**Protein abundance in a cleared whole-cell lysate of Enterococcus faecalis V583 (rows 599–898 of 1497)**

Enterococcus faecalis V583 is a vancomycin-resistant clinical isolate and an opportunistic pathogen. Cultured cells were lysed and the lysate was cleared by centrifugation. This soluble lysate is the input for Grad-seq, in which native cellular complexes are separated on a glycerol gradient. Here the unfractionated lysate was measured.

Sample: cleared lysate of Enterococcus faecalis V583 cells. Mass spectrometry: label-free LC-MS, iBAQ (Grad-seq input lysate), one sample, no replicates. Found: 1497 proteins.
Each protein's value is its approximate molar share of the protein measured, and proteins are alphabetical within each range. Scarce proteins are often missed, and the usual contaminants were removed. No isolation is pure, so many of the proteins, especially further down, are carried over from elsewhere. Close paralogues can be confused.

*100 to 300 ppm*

| symbol | name |
| --- | --- |
| alr | Alanine racemase |
| clpC | ATP-dependent Clp protease, ATP-binding subunit ClpC |
| EF_0003 | Uncharacterized protein |
| EF_0096 | YheO-like protein |
| EF_0371 | Aminotransferase, class V |
| EF_0616 | Ornithine cyclodeaminase, putative |
| EF_0666 | Glyoxalase family protein |
| EF_0686 | YtxH domain-containing protein |
| EF_0744 | Sodium/dicarboxylate symporter family protein |
| EF_1318 | SMI1/KNR4 family protein |
| EF_1328 | Transcriptional regulator, GntR family |
| EF_1364 | Acetyl-CoA acetyltransferase/hydroxymethylglutaryl-CoA reductase, degradative |
| EF_1381 | GTP cyclohydrolase 1 type 2 homolog |
| EF_1497 | V-type ATPase, subunit G |
| EF_1556 | NTP pyrophosphohydrolase MazG-like domain-containing protein |
| EF_1559 | Fluoroacetyl-CoA-specific thioesterase-like domain-containing protein |
| EF_1596 | Lipoprotein, putative |
| EF_1760 | Cell division protein FtsX |
| EF_1938 | Cation-transporting ATPase, E1-E2 family |
| EF_2051 | Transcriptional regulator, GntR family |
| EF_2072 | Aminotransferase, class V |
| EF_2150 | FemAB family protein |
| EF_2228 | Tryptophanyl-tRNA synthetase |
| EF_2387 | Chromosome partitioning ATPase, ParA family |
| EF_2433 | Phosphoglycerate mutase family protein |
| EF_2458 | UPF0358 protein EF_2458 |
| EF_2658 | FemAB family protein |
| EF_2908 | Glycosyl transferase, group 2 family protein |
| EF_2911 | DNA-binding response regulator, LuxR family |
| EF_2972 | Amidinotransferase family protein |
| EF_3069 | Formate/nitrite transporter family protein |
| EF_3149 | Conserved domain protein |
| EF_3260 | Heptaprenyl diphosphate synthase, component II, putative |
| EF_3279 | Peptidase, U32 family |
| hslO | 33 kDa chaperonin |
| ligA | DNA ligase |
| murF | UDP-N-acetylmuramoyl-tripeptide--D-alanyl-D-alanine ligase |
| prs1 | Putative ribose-phosphate pyrophosphokinase 1 |
| pyrE | Orotate phosphoribosyltransferase |
| rsmA | Ribosomal RNA small subunit methyltransferase A |
| rsmH | Ribosomal RNA small subunit methyltransferase H |
| ung | Uracil-DNA glycosylase |

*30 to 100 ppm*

| gene | protein |
| --- | --- |
| acpP | Acyl carrier protein |
| aroK | Shikimate kinase |
| asd | Aspartate-semialdehyde dehydrogenase |
| aspB | Aminotransferase |
| birA | Bifunctional ligase/repressor BirA |
| cdd | Cytidine deaminase |
| cfa | Cyclopropane-fatty-acyl-phospholipid synthase |
| cinA | Putative competence-damage inducible protein |
| citF | Citrate lyase alpha chain |
| coaD | Phosphopantetheine adenylyltransferase |
| cscK | Fructokinase |
| cydA | Cytochrome d ubiquinol oxidase, subunit I |
| dacA | Diadenylate cyclase |
| dapA | 4-hydroxy-tetrahydrodipicolinate synthase |
| dapB | 4-hydroxy-tetrahydrodipicolinate reductase |
| dapF | Diaminopimelate epimerase |
| dapH | 2,3,4,5-tetrahydropyridine-2,6-dicarboxylate N-acetyltransferase |
| dltA | D-alanine--poly(phosphoribitol) ligase subunit 1 |
| dnaA | Chromosomal replication initiator protein DnaA |
| dnaB | Replicative DNA helicase |
| dnaI | Primosomal protein DnaI |
| dnaX | DNA polymerase III subunit gamma/tau |
| ecfA2 | Energy-coupling factor transporter ATP-binding protein EcfA2 |
| EF_0016 | DegV family protein |
| EF_0019 | PTS system, IIB component |
| EF_0041 | PIN domain protein |
| EF_0050 | Veg family protein |
| EF_0076 | Oxidoreductase, short chain dehydrogenase/reductase family |
| EF_0077 | Alkaline shock response membrane anchor protein AmaP |
| EF_0082 | Major facilitator family transporter |
| EF_0090 | Diacylglycerol kinase catalytic domain protein |
| EF_0108 | C4-dicarboxylate transporter, putative |
| EF_0129 | Transcriptional regulator, Cro/CI family |
| EF_0170 | Methyltransferase small domain-containing protein |
| EF_0179 | ABC transporter, permease protein |
| EF_0196 | Site-specific recombinase, resolvase family |
| EF_0202 | Phosphomethylpyrimidine kinase, putative |
| EF_0250 | Maltose O-acetyltransferase, putative |
| EF_0306 | Transcriptional regulator, Cro/CI family |
| EF_0336 | Uncharacterized protein |
| EF_0358 | Glyoxalase family protein |
| EF_0365 | Acyl-ACP thioesterase |
| EF_0380 | Addiction module antidote |
| EF_0381 | Alpha/beta hydrolase fold-3 domain-containing protein |
| EF_0395 | Methionine synthase, putative |
| EF_0404 | Nitroreductase family protein |
| EF_0417 | Efflux RND transporter periplasmic adaptor subunit |
| EF_0440 | Di-/tripeptide transporter |
| EF_0447 | Menaquinone-specific isochorismate synthase, putative |
| EF_0465 | Transcriptional regulator |
| EF_0512 | DNA-damage-inducible protein J, putative |
| EF_0513 | Type II toxin-antitoxin system YafQ family toxin |
| EF_0516 | Membrane protein, putative |
| EF_0604 | Gls24 protein |
| EF_0629 | Oxidoreductase, aldo/keto reductase family |
| EF_0637 | Lipoprotein |
| EF_0717 | PTS system, fructose-specific family, IIABC components |
| EF_0719 | Transcriptional regulator, DeoR family |
| EF_0727 | Diacylglycerol kinase catalytic domain protein |
| EF_0740 | Deoxynucleoside kinase |
| EF_0745 | Glyoxalase family protein |
| EF_0780 | MutT/nudix family protein |
| EF_0786 | Tributyrin esterase, putative |
| EF_0789 | ABC transporter, ATP-binding/permease protein |
| EF_0814 | Transcriptional regulator, GntR family |
| EF_0841 | Conserved domain protein |
| EF_0850 | mRNA interferase |
| EF_0856 | Aldo/keto reductase family protein |
| EF_0893 | Amino acid ABC transporter, amino acid-binding/permease protein |
| EF_0902 | Phosphomevalonate kinase |
| EF_0909 | Peptide ABC transporter, permease protein |
| EF_0919 | Acetyltransferase, GNAT family |
| EF_0923 | Transcriptional regulator, LysR family |
| EF_0926 | DNA-binding response regulator |
| EF_0934 | Hydrolase, TatD family |
| EF_0938 | ABC transporter, ATP-binding/TOBE domain protein |
| EF_0950 | tRNA threonylcarbamoyladenosine biosynthesis protein TsaE |
| EF_0974 | NTP pyrophosphohydrolase MazG-like domain-containing protein |
| EF_1000 | YggT family protein |
| EF_1005 | Iron-dependent repressor |
| EF_1009 | ATP-dependent RNA helicase, DEAD/DEAH box family |
| EF_1021 | N-acetyltransferase domain-containing protein |
| EF_1023 | ABM domain-containing protein |
| EF_1026 | Putative pyruvate, phosphate dikinase regulatory protein 1 |
| EF_1039 | Hydrolase, haloacid dehalogenase-like family |
| EF_1058 | Universal stress protein family |
| EF_1063 | GAF domain-containing protein |
| EF_1066 | Hexapeptide-repeat containing-acetyltransferase |
| EF_1089 | DUF805 domain-containing protein |
| EF_1143 | HD domain protein |
| EF_1148 | Penicillin-binding protein 1A |
| EF_1163 | L-asparaginase, putative |
| EF_1165 | Nucleotide-binding protein EF_1165 |
| EF_1187 | DUF1027 domain-containing protein |
| EF_1190 | DUF1836 domain-containing protein |
| EF_1203 | Putative pre-16S rRNA nuclease |
| EF_1213 | Acetolactate synthase |
| EF_1248 | Na+-transporting malonate decarboxylase, carboxybiotin decarboxylase subunit, madB |
| EF_1264 | Sulfatase domain protein |
| EF_1273 | Ribosomal protein L7A family |
| EF_1325 | Uncharacterized protein |
| EF_1327 | BadF/BadG/BcrA/BcrD ATPase family protein |
| EF_1341 | ABC transporter, ATP-binding/permease protein |
| EF_1345 | Sugar ABC transporter, sugar-binding protein |
| EF_1359 | phosphoenolpyruvate--glycerone phosphotransferase |
| EF_1369 | Transcriptional regulator, Cro/CI family |
| EF_1372 | CBS domain protein |
| EF_1380 | tRNA (Adenine-N(1))-methyltransferase |
| EF_1488 | Uncharacterized protein |
| EF_1491 | NrdI family protein |
| EF_1492 | V-type ATPase, subunit F |
| EF_1495 | V-type ATPase, subunit E |
| EF_1496 | V-type ATPase, subunit C |
| EF_1519 | Cation-transporting ATPase, E1-E2 family |
| EF_1523 | Conserved domainl protein |
| EF_1525 | Transcriptional regulator, Fur family |
| EF_1565 | Prephenate dehydrogenase |
| EF_1583 | N-acetylmuramoyl-L-alanine amidase, family 4 |
| EF_1585 | Transcriptional regulator, Fur family |
| EF_1644 | LacX protein, putative |
| EF_1667 | Short chain dehydrogenase family protein |
| EF_1680 | UPF0346 protein EF_1680 |
| EF_1706 | Aminotransferase |
| EF_1726 | Cold-shock domain family protein |
| EF_1752 | Phage shock protein PspC N-terminal domain-containing protein |
| EF_1796 | Lipoprotein, putative |
| EF_1907 | MaoC family protein |
| EF_1933 | Uncharacterized protein |
| EF_1967 | UPF0340 protein EF_1967 |
| EF_2040 | Transcriptional regulator, Cro/CI family |
| EF_2074 | ABC transporter, ATP-binding protein |
| EF_2156 | YbbR-like protein |
| EF_2168 | LicD1 protein, putative |
| EF_2175 | LicD-related protein |
| EF_2177 | Bacterial sugar transferase |
| EF_2180 | Glycosyl transferase, group 2 family protein |
| EF_2214 | Glyoxylase family protein |
| EF_2215 | Activator of Hsp90 ATPase homologue 1/2-like C-terminal domain-containing protein |
| EF_2217 | Alpha-1,2-mannosidase, putative |
| EF_2238 | Sugar-binding transcriptional regulator, LacI family |
| EF_2291 | Transcriptional regulator, Cro/CI family |
| EF_2353 | Acetyltransferase, GNAT family |
| EF_2366 | Hydrolase |
| EF_2373 | Cell wall elongation regulator TseB-like domain-containing protein |
| EF_2386 | Uncharacterized protein |
| EF_2393 | Fe-S cluster assembly protein SufD |
| EF_2419 | Putative pyruvate, phosphate dikinase regulatory protein 2 |
| EF_2423 | Transcriptional regulator, ArsR family |
| EF_2444 | Acyl-CoA thioester hydrolase |
| EF_2452 | Methylase, putative |
| EF_2453 | UPF0298 protein EF_2453 |
| EF_2469 | Transcriptional regulator, Cro/CI family |
| EF_2475 | Gcp-like domain-containing protein |
| EF_2476 | Penicillin-binding protein 4 |
| EF_2544 | Transcriptional regulator, Cro/CI family |
| EF_2585 | Mur ligase family protein |
| EF_2639 | ABC transporter, ATP-binding protein |
| EF_2640 | Transcriptional regulator, GntR family |
| EF_2655 | Flavoprotein-related protein |
| EF_2664 | Phosphoglycerate mutase family protein |
| EF_2691 | 1-acyl-sn-glycerol-3-phosphate acyltransferase, putative |
| EF_2696 | MutT/nudix family protein |
| EF_2700 | MutT/nudix family protein |
| EF_2713 | Cell wall surface anchor family protein |
| EF_2740 | O-methyltransferase family protein |
| EF_2743 | Conserved domain protein |
| EF_2761 | PSP1 C-terminal domain-containing protein |
| EF_2767 | Aminopyrimidine aminohydrolase |
| EF_2774 | HTH hxlR-type domain-containing protein |
| EF_2850 | DUF2513 domain-containing protein |
| EF_2857 | Penicillin-binding protein 2B |
| EF_2868 | Methyltransferase domain-containing protein |
| EF_2874 | Hydrolase, HAD subfamily IIIA |
| EF_2890 | Glycosyl transferase, group 1 family protein |
| EF_2894 | General stress protein 13, putative |
| EF_2910 | Potassium uptake protein |
| EF_2917 | UDP-N-acetylglucosamine 2-epimerase |
| EF_2928 | FolC family protein |
| EF_2982 | Phosphoglycerate mutase family protein |
| EF_2989 | Coenzyme A disulfide reductase |
| EF_3036 | Thioredoxin family protein |
| EF_3039 | PepSY domain-containing protein |
| EF_3056 | Sortase family protein |
| EF_3086 | DUF1694 domain-containing protein |
| EF_3131 | YicC family protein |
| EF_3157 | Glycosyl hydrolase, family 65 |
| EF_3169 | Metallophosphoesterase |
| EF_3174 | NAD(P)-binding domain-containing protein |
| EF_3186 | WxL domain-containing protein |
| EF_3192 | Isochorismatase family protein |
| EF_3207 | tRNA-dihydrouridine synthase |
| EF_3218 | Mutator MutT protein, putative |
| EF_3298 | Chromosome partitioning protein ParB family |
| EF_A0071 | PemK family protein |
| engB | Probable GTP-binding protein EngB |
| fruK-2 | Tagatose-6-phosphate kinase |
| gshAB | Glutathione biosynthesis bifunctional protein GshAB |
| guaC | GMP reductase |
| hom | Homoserine dehydrogenase |
| hprK | HPr kinase/phosphorylase |
| ispA | Geranyltranstransferase |
| lexA | LexA repressor |
| mecA | Adapter protein MecA |
| metN2 | Methionine import ATP-binding protein MetN 2 |
| mrnC | Mini-ribonuclease 3 |
| msrB | Peptide methionine sulfoxide reductase MsrB |
| murE | UDP-N-acetylmuramoyl-L-alanyl-D-glutamate--L-lysine ligase |
| mutM | Formamidopyrimidine-DNA glycosylase |
| mutS | DNA mismatch repair protein MutS |
| mvaD | Mevalonate diphosphate decarboxylase |
| nrdR | Transcriptional repressor NrdR |
| panC | Pantothenate synthetase |
| parE | DNA topoisomerase 4 subunit B |
| pcrA | ATP-dependent DNA helicase |
| pgsA | CDP-diacylglycerol--glycerol-3-phosphate 3-phosphatidyltransferase |
| phoP | Alkaline phosphatase synthesis transcriptional regulatory protein PhoP |
| potA | Spermidine/putrescine import ATP-binding protein PotA |
| prmA | Ribosomal protein L11 methyltransferase |
| proA | Gamma-glutamyl phosphate reductase |
| psr | Transcriptional regulator, PSR protein |
| pstB2 | Phosphate import ATP-binding protein PstB 2 |
| pth | Peptidyl-tRNA hydrolase |
| pyraA | Carbamoyl-phosphate synthase small chain |
| pyrB | Aspartate carbamoyltransferase catalytic subunit |
| pyrC | Dihydroorotase |
| pyrF | Orotidine 5'-phosphate decarboxylase |
| recR | Recombination protein RecR |
| recX | Regulatory protein RecX |
| relA | GTP pyrophosphokinase |
| repA-2 | Replication-associated protein RepA |
| repC | Replication-associated protein RepC |
| rlmN | Probable dual-specificity RNA methyltransferase RlmN |
| rnpA | Ribonuclease P protein component |
| rsgA | Small ribosomal subunit biogenesis GTPase RsgA |
| rsmG | Ribosomal RNA small subunit methyltransferase G |
| rsmI | Ribosomal RNA small subunit methyltransferase I |
| ruvB | Holliday junction branch migration complex subunit RuvB |
| scpB | Segregation and condensation protein B |
| scrB-2 | Invertase |
| sdhA-2 | L-serine dehydratase, iron-sulfur-dependent, alpha subunit |
| sdhB-2 | L-serine dehydratase, iron-sulfur-dependent, beta subunit |
| sepF | Cell division protein SepF |
| smc | Chromosome partition protein Smc |
| sun | Sun protein |
| tagH | Teichoic acids export ATP-binding protein TagH |
| tagU | Polyisoprenyl-teichoic acid--peptidoglycan teichoic acid transferase TagU |
| tdk | Thymidine kinase |
| thiE | Thiamine-phosphate synthase |
| tlyA | Hemolysin A |
| topB-1 | DNA topoisomerase III |
| traB-1 | Pheromone shutdown protein TraB |
| traB-2 | Pheromone shutdown protein TraB |
| traC-1 | TraC protein |
| trmD | tRNA (guanine-N(1)-)-methyltransferase |
| tsaD | tRNA N6-adenosine threonylcarbamoyltransferase |
| uvrA | UvrABC system protein A |
| uvrB | UvrABC system protein B |
| vacB | Ribonuclease R |